Rattus norvegicus Sf3a2 Splicing factor 3A subunit 2

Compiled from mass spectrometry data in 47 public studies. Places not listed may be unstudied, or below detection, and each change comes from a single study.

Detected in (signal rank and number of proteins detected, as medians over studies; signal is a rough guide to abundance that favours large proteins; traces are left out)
  thymus | no. 490 of 3800 (1 study)
  R28 cells | no. 680 of 4200 (1 study)
  heart primordium | no. 1100 of 7200 (1 study)
  INS-1E cells | no. 1400 of 10000 (1 study)
  INS-1 cells | no. 1000 of 5000 (1 study)
  primitive heart tube | no. 1400 of 7100 (1 study)
  NR8383 cells | no. 1400 of 6000 (1 study)
  ovary | no. 930 of 2400 (1 study)
  bone marrow mesenchymal stromal cells | no. 1600 of 7300 (1 study)
  INS-1 832/13 cells | no. 1100 of 3200 (1 study)
  astrocytes | no. 1400 of 3700 (1 study)
  spleen | no. 1300 of 2600 (1 study)
  testis | no. 1400 of 2900 (3 studies, 1300 to 1500)
  lung | no. 1900 of 5100 (3 studies, 1800 to 4000)
  neurointermediate lobe of pituitary | no. 2400 of 7400 (2 studies, 1700 to 3000)
  cortical neurons | no. 1900 of 4700 (1 study)
  PC12 cells | no. 1800 of 3700 (2 studies, 1100 to 2400)
  cardiomyocytes | no. 2100 of 5500 (1 study)
  spermatids | no. 2000 of 4200 (1 study)
  kidney | no. 2800 of 7300 (3 studies, 2200 to 4300)
  prostate | no. 2000 of 3900 (1 study)
  cardiomyocyte-neuron co-culture | no. 1600 of 2500 (1 study)
  spermatocytes | no. 2200 of 4300 (1 study)
  heart left ventricle | no. 2000 of 3300 (1 study)
  submandibular gland | no. 2400 of 4700 (1 study)
  Sertoli cells | no. 2400 of 4400 (1 study)
  heart | no. 2900 of 6400 (3 studies, 2700 to 3700)
  RCS cells | no. 2200 of 3400 (1 study)
  left atrium | no. 2900 of 5600 (1 study)
  hippocampus | no. 3500 of 8000 (3 studies, 2800 to 4100)
  liver | no. 2500 of 3700 (5 studies, 1600 to 3400)
  glomerulus | no. 3300 of 6200 (1 study)
  right atrium | no. 3200 of 5700 (1 study)
  cultured neuronal cells | no. 3400 of 6300 (1 study)
  kidney tubules | no. 3300 of 5900 (1 study)
  left ventricle | no. 3200 of 5400 (1 study)
  atrial cardiomyocytes | no. 2900 of 4400 (1 study)
  right ventricle | no. 3400 of 5300 (1 study)
  cerebellum molecular layer | no. 3400 of 5100 (1 study)
  cerebellar white matter | no. 3400 of 4900 (1 study)
  spinal cord | no. 3800 of 6200 (3 studies, 1600 to 4700)

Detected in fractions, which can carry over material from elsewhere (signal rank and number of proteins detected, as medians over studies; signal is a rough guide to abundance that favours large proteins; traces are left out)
  forebrain, nucleus | no. 160 of 850 (1 study)
  INS-1E cells, nucleus | no. 820 of 9300 (1 study)
  spermatids, manchette | no. 480 of 1700 (1 study)
  INS-1E cells, membranes | no. 1300 of 9300 (1 study)

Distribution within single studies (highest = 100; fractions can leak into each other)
  fractions of INS-1E cells: nucleus 100, whole 36, membranes 30, cytoplasm 16

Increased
  7-day myotubes vs undifferentiated myoblasts — membrane-enriched fraction of rat L6 myoblast cell line differentiated into myotubes — 1.3-fold (n=3)

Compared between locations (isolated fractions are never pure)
  cytoplasm vs total lysate — Rattus norvegicus INS-1E cells — 2.9-fold lower (n=3)
  nucleus vs total lysate — Rattus norvegicus INS-1E cells — 2.7-fold higher (n=3)
  testis vs liver, both fresh frozen — Rattus norvegicus — 2.2-fold higher (n=4)
  testis vs kidney — Rattus norvegicus — 1.8-fold higher (n=4)